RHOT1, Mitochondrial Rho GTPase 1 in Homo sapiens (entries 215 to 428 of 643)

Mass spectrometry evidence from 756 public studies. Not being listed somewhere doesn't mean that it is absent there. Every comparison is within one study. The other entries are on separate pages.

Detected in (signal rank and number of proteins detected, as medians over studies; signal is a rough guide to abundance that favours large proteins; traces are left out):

- pelvis [rank 2500 of 5400 (1 study)]
- CD8+ CAR-T cells [rank 2700 of 6400 (1 study)]
- pluripotent stem cell-derived neurons [rank 2200 of 4100 (1 study)]
- hepatocyte spheroids [rank 2100 of 3700 (1 study)]
- jejunal enterocytes [rank 2700 of 6200 (1 study)]
- peripheral blood mononuclear cells [rank 2700 of 6300 (3 studies, 1600 to 2800)]
- hepatic stellate cells [rank 2800 of 6400 (1 study)]
- RH36 cells [rank 2300 of 4300 (1 study)]
- BT-20 cells [rank 3100 of 8100 (1 study)]
- HT-1080 cells [rank 3200 of 8500 (2 studies, 3000 to 3500)]
- fibroblasts [rank 2900 of 7000 (4 studies, 2200 to 3500)]
- embryonic stem cells [rank 3000 of 7200 (5 studies, 2200 to 4400)]
- blood neutrophils [rank 2200 of 4100 (7 studies, 1300 to 2500)]
- HEL92.1.7 cells [rank 2700 of 5800 (1 study)]
- HSMM-C3 cells [rank 2300 of 4100 (1 study)]
- HMC3 cells [rank 3200 of 8100 (2 studies, 1900 to 4500)]
- KM12C cells [rank 2900 of 6800 (1 study)]
- SH-SY5Y cells [rank 3100 of 7500 (11 studies, middle half 2700 to 3400)]
- pericytes [rank 2900 of 6500 (1 study)]
- kidney endothelial cells [rank 3300 of 8500 (1 study)]
- 92-1 cells [rank 1900 of 2900 (1 study)]
- HEL cells [rank 2700 of 5500 (1 study)]
- KYSE-270 cells [rank 3300 of 8300 (1 study)]
- aortic endothelial cells [rank 3300 of 8600 (1 study)]
- LS180 cells [rank 3700 of 11000 (1 study)]
- induced pluripotent stem cells [rank 3200 of 7900 (12 studies, middle half 2700 to 3600)]
- HEK293T cells [rank 3000 of 7000 (19 studies, middle half 2600 to 3400)]
- lentoid bodies [rank 3400 of 8700 (1 study)]
- NB4 cells [rank 2500 of 4900 (2 studies, 2100 to 2900)]
- SET-2 cells [rank 2800 of 5900 (1 study)]
- liver endothelial cells [rank 3300 of 8400 (1 study)]
- retinal pigment epithelium [rank 3100 of 7100 (1 study)]
- MV4-11 cells [rank 3000 of 7000 (4 studies, 2800 to 3500)]
- monocyte-derived macrophages [rank 2700 of 5700 (7 studies, 1200 to 3700)]
- bronchoalveolar lavage fluid [rank 2500 of 4600 (1 study)]
- glioblastoma cells [rank 3100 of 7200 (3 studies, 1900 to 3200)]
- lung endothelial cells [rank 3400 of 8500 (1 study)]
- blood outgrowth endothelial cells [rank 3300 of 8300 (1 study)]
- SW480 cells [rank 3100 of 7400 (6 studies, 1400 to 4400)]
- DKFZ-BT66 cells [rank 2800 of 5700 (1 study)]
- U2OS cells [rank 3100 of 7200 (8 studies, middle half 2900 to 3900)]
- ARPE-19 cells [rank 3300 of 8300 (1 study)]
- HaCaT cells [rank 3400 of 8400 (3 studies, 2800 to 3400)]
- JJN-3 cells [rank 3400 of 8400 (1 study)]
- meninges [rank 2000 of 3100 (1 study)]
- ML-2 cells [rank 2800 of 5800 (1 study)]
- HMy2.C1R cells [rank 3200 of 7700 (1 study)]
- iPSC-derived podocytes [rank 2100 of 3400 (1 study)]
- ME-1 cells [rank 2800 of 5800 (1 study)]
- Ewing sarcoma cells [rank 3200 of 7300 (1 study)]
- melanoma [rank 2900 of 6100 (2 studies, 2800 to 2900)]
- bone marrow mesenchymal stromal cells [rank 2600 of 4800 (2 studies, 2200 to 2900)]
- trophectoderm-like cells [rank 3400 of 8600 (1 study)]
- colon organoids [rank 2700 of 5400 (2 studies, 2300 to 3100)]
- paraganglioma [rank 2200 of 3500 (1 study)]
- liver metastasis [rank 3100 of 7000 (1 study)]
- intestinal epithelial cell monolayers [rank 2800 of 5500 (1 study)]
- Hep3B2.1-7 cells [rank 3000 of 6600 (1 study)]
- neutrophils [rank 2600 of 5000 (1 study)]
- MOLM-13 cells [rank 3300 of 7600 (2 studies, 3100 to 3500)]
- T-REx-293 cells [rank 3100 of 7100 (2 studies, 2900 to 3400)]
- liver [rank 2700 of 5000 (12 studies, middle half 2400 to 3000)]
- chronic lymphocytic leukemia cells [rank 2400 of 4000 (2 studies, 1800 to 3000)]
- peripheral blood leukocytes [rank 2400 of 4100 (1 study)]
- subcutaneous adipose tissue [rank 2600 of 4800 (2 studies, 2000 to 3200)]
- brain endothelial cells [rank 3500 of 8500 (1 study)]
- EA.hy926 cells [rank 3400 of 7900 (2 studies, 2800 to 3900)]
- olfactory bulb [rank 2200 of 3300 (1 study)]
- PLB-985 cells [rank 2900 of 5900 (1 study)]
- CD4+CCR6+ T cells [rank 2700 of 5000 (1 study)]
- LS1034 cells [rank 3400 of 7900 (1 study)]
- colorectal adenoma [rank 2700 of 5200 (2 studies, 2300 to 3100)]
- MIA PaCa-2 cells [rank 3200 of 7000 (3 studies, 3100 to 3500)]
- proximal tubular epithelial cells [rank 3000 of 6400 (1 study)]
- colon [rank 2900 of 5600 (2 studies, 1800 to 3900)]
- SW1990 cells [rank 3200 of 7000 (1 study)]
- DAOY cells [rank 2900 of 5900 (2 studies, 2500 to 3300)]
- patient-derived tumoroids [rank 3100 of 6600 (1 study)]
- platelets [rank 2100 of 3100 (3 studies, 800 to 2200)]
- hESC-derived organoids [rank 3200 of 7200 (1 study)]
- A673 cells [rank 2900 of 5900 (2 studies, 2200 to 3700)]
- HUVEC [rank 3300 of 7500 (4 studies, 2500 to 4300)]
- bone marrow stromal stem cells [rank 2300 of 3700 (1 study)]
- Ewing sarcoma xenograft tumors (Homo sapiens with Mus musculus) [rank 2900 of 5600 (1 study)]
- pericytes (Homo sapiens with Severe acute respiratory syndrome coronavirus 2) [rank 3100 of 6500 (1 study)]
- cultured breast cell line [rank 3200 of 6900 (1 study)]
- NALM-6 cells [rank 3500 of 8100 (1 study)]
- PC-3 cells [rank 3300 of 7200 (6 studies, 2000 to 4200)]
- kidney tubular epithelial cells [rank 3700 of 9200 (1 study)]
- pancreatic stroma [rank 2800 of 5300 (1 study)]
- K562 cells [rank 3200 of 7100 (15 studies, middle half 2300 to 4100)]
- AsPC-1 cells [rank 3200 of 6700 (1 study)]
- GAMG cells [rank 3200 of 7000 (2 studies, 2900 to 3600)]
- lung [rank 3300 of 7300 (4 studies, 1800 to 4300)]
- enteroids [rank 3100 of 6300 (1 study)]
- colorectal tumor [rank 3500 of 8000 (2 studies, 3200 to 3800)]
- LS174T cells [rank 3000 of 6000 (1 study)]
- AML cells [rank 3000 of 5800 (4 studies, 1600 to 4400)]
- pericytes (Homo sapiens with Human immunodeficiency virus 1 with Severe acute respiratory syndrome coronavirus 2) [rank 3100 of 6500 (1 study)]
- naive T cells [rank 2900 of 5400 (1 study)]
- A2780 cells [rank 3300 of 7300 (3 studies, 3200 to 4500)]
- THP-1 cells [rank 3100 of 6100 (8 studies, middle half 3000 to 3400)]
- skull bone marrow [rank 2600 of 4300 (1 study)]
- kidney organoids [rank 2500 of 4200 (1 study)]
- placenta barrier model [rank 3300 of 7000 (1 study)]
- prostate cancer organoids [rank 3300 of 7100 (1 study)]
- DU145 cells [rank 3100 of 6200 (2 studies, 2900 to 3300)]
- A549-hACE2 cells [rank 3200 of 6700 (1 study)]
- LM3 cells [rank 2900 of 5300 (1 study)]
- iPSC-derived microglia [rank 3200 of 6700 (2 studies, 2000 to 4400)]
- HAP1 cells [rank 3300 of 7100 (8 studies, middle half 2900 to 3900)]
- hippocampal graft (Homo sapiens with Mus musculus) [rank 3500 of 7600 (1 study)]
- SW620 cells [rank 3300 of 6800 (3 studies, 2600 to 3800)]
- monocyte-derived mature dendritic cells (Homo sapiens with Human alphaherpesvirus 1) [rank 2500 of 3900 (1 study)]
- MCF7 and T47D cells [rank 3400 of 7400 (1 study)]
- iPSC-derived myoblasts [rank 3000 of 5700 (1 study)]
- memory T cells [rank 3000 of 5500 (1 study)]
- endothelial colony forming cells [rank 3700 of 8300 (1 study)]
- A549-hACE2 cells (Homo sapiens with Severe acute respiratory syndrome coronavirus 2) [rank 3300 of 6700 (1 study)]
- MDA-MB-231-LM2 cells [rank 3000 of 5600 (1 study)]
- Kasumi-1 cells [rank 2900 of 5200 (2 studies, 2700 to 3100)]
- iPSC-derived endothelial cells [rank 3300 of 6700 (1 study)]
- aortic smooth muscle cells [rank 2900 of 5300 (1 study)]
- synovial fibroblasts [rank 3100 of 6000 (1 study)]
- iPSC-derived cardiomyocyte differentiation culture [rank 2700 of 4400 (1 study)]
- MDA-MB-415 cells [rank 2600 of 4000 (1 study)]
- HCT116 cells [rank 3300 of 6500 (18 studies, middle half 2900 to 3500)]
- SIG-M5 cells [rank 3100 of 5800 (1 study)]
- MDA-MB-231 cells [rank 3200 of 6000 (10 studies, middle half 1800 to 4200)]
- keratinocytes [rank 2700 of 4300 (1 study)]
- KG-1 cells [rank 3200 of 6000 (1 study)]
- fibroblasts (Homo sapiens with Murine respirovirus) [rank 3500 of 7300 (1 study)]
- SaOS-2 cells [rank 3400 of 7000 (1 study)]
- blood platelets [rank 2600 of 4100 (1 study)]
- A375 cells [rank 3300 of 6400 (8 studies, middle half 3200 to 3700)]
- urinary bladder [rank 2800 of 4600 (1 study)]
- colon goblet cells [rank 3400 of 6800 (1 study)]
- RKO cells [rank 3400 of 6600 (4 studies, 1600 to 4500)]
- UT-7 cells [rank 3200 of 5900 (1 study)]
- SUM159PT cells [rank 3100 of 5600 (3 studies, 2000 to 3900)]
- OCI-Ly1 cells [rank 3700 of 7900 (1 study)]
- liver spheroids [rank 3200 of 5900 (1 study)]
- EBC-1 cells [rank 3500 of 7100 (1 study)]
- CD34+ bone marrow cells [rank 2700 of 4100 (1 study)]
- U1 cells (Homo sapiens with Human immunodeficiency virus 1) [rank 3400 of 6400 (1 study)]
- Panc-1 cells [rank 3400 of 6600 (5 studies, 2600 to 3900)]
- KBM-7 cells [rank 3700 of 7500 (1 study)]
- breast tumor [rank 2900 of 4700 (4 studies, 1600 to 4600)]
- fibroblasts (Homo sapiens with human cytomegalovirus) [rank 3400 of 6600 (1 study)]
- AC16 cells [rank 3400 of 6500 (2 studies, 2800 to 4000)]
- SK-OV-3 cells [rank 3000 of 4900 (2 studies, 2800 to 3100)]
- lung microvascular endothelial cells [rank 2900 of 4600 (1 study)]
- Ramos cells [rank 3500 of 6600 (3 studies, 2600 to 4300)]
- HL-60 cells [rank 3200 of 5700 (3 studies, 2200 to 3700)]
- OVSAHO cells [rank 3000 of 5000 (1 study)]
- SKM-1 cells [rank 3300 of 6000 (1 study)]
- MCF-7 cells [rank 3800 of 7600 (10 studies, middle half 2200 to 3900)]
- pancreatic duct-like organoids [rank 2800 of 4200 (1 study)]
- pluripotent stem cells [rank 3200 of 5600 (1 study)]
- cholangiocytes [rank 3700 of 7500 (1 study)]
- AMO-1 cells [rank 3100 of 5300 (1 study)]
- pancreatic tumor [rank 3900 of 8200 (2 studies, 3300 to 4600)]
- EOL-1 cells [rank 3300 of 5900 (1 study)]
- U-937 cells [rank 3400 of 6100 (4 studies, 2800 to 3900)]
- HEK293T cells (Homo sapiens with Severe acute respiratory syndrome coronavirus 2) [rank 3100 of 5200 (1 study)]
- LNCaP AI cells [rank 3600 of 6700 (1 study)]
- Panc 10.05 cells [rank 3200 of 5500 (1 study)]
- SK-MEL-28 cells [rank 4500 of 11000 (1 study)]
- rectal cancer [rank 2800 of 4000 (1 study)]
- Ishikawa cells [rank 3600 of 6800 (1 study)]
- SEM cells [rank 3900 of 8100 (1 study)]
- HEK293 Flp-In cells [rank 4000 of 8400 (1 study)]
- MUTZ-3 cells [rank 2800 of 4200 (1 study)]
- iPSC-derived midbrain progenitor cells [rank 3600 of 6700 (1 study)]
- LP-1 cells [rank 4000 of 8100 (1 study)]
- PL-21 cells [rank 3300 of 5700 (1 study)]
- KGN cells [rank 3000 of 4600 (2 studies, 2800 to 3200)]
- OCI-AML3 cells [rank 3500 of 6000 (1 study)]
- dermal fibroblasts [rank 3500 of 6200 (4 studies, 3400 to 3900)]
- RC-K8 cells [rank 3900 of 7800 (1 study)]
- HaCaT cells (Homo sapiens with Human alphaherpesvirus 1) [rank 3400 of 5800 (1 study)]
- MM.1S cells [rank 3400 of 5900 (5 studies, 1900 to 5200)]
- HFFF-TERT fibroblasts (Homo sapiens with human cytomegalovirus) [rank 3800 of 7300 (1 study)]
- pancreatic neuroendocrine neoplasm [rank 3700 of 7000 (1 study)]
- brain microvascular endothelial cells [rank 3300 of 5300 (3 studies, 2500 to 3500)]
- Huh7 cells [rank 3900 of 7500 (8 studies, middle half 3000 to 4600)]
- T cells [rank 3200 of 4900 (2 studies, 2900 to 3400)]
- HFF-1 cells (Homo sapiens with Human betaherpesvirus 5) [rank 3200 of 5100 (1 study)]
- colon mucosa [rank 3200 of 4900 (1 study)]
- RS4;11 cells [rank 3500 of 5800 (1 study)]
- NT2-D1 cells [rank 3200 of 5000 (1 study)]
- HCT-15 cells [rank 3300 of 5400 (1 study)]
- HEK293A cells [rank 3000 of 4400 (1 study)]
- PSN1 cells [rank 4300 of 8900 (1 study)]
- DKFZ-BT40 cells [rank 3400 of 5600 (1 study)]
- BJ-5ta cells [rank 3700 of 6400 (1 study)]
- A-498 cells [rank 3900 of 7400 (1 study)]
- WM239A cells [rank 3900 of 7200 (1 study)]
- TEX cells [rank 3800 of 6800 (1 study)]
- Caco-2 cells [rank 3600 of 6300 (2 studies, 3000 to 4300)]
- AGS cells [rank 3300 of 5300 (3 studies, 3000 to 4300)]
- jejunal mucosa [rank 3700 of 6400 (1 study)]
- myotubes [rank 3200 of 4800 (1 study)]
- gingival fibroblasts (Homo sapiens with Human alphaherpesvirus 1) [rank 3300 of 5200 (1 study)]
- mesangial cells [rank 3800 of 6800 (1 study)]
- HPAF-II cells [rank 3300 of 4900 (1 study)]
- pancreatic cancer cells [rank 3700 of 6300 (3 studies, 2300 to 4100)]
- Calu-3 cells [rank 4000 of 7400 (2 studies, 4000 to 4100)]
- A549 cells (Homo sapiens with Human adenovirus C serotype 5) [rank 3500 of 5600 (1 study)]
- 1321N1 cells [rank 4900 of 11000 (1 study)]
- OCI-AML2 cells [rank 3700 of 6100 (1 study)]
- PNT1A cells [rank 3400 of 5300 (1 study)]
- cancer cell lines [rank 4000 of 6900 (2 studies, 3400 to 4500)]
- SKOV3-IP1 cells [rank 3800 of 6300 (1 study)]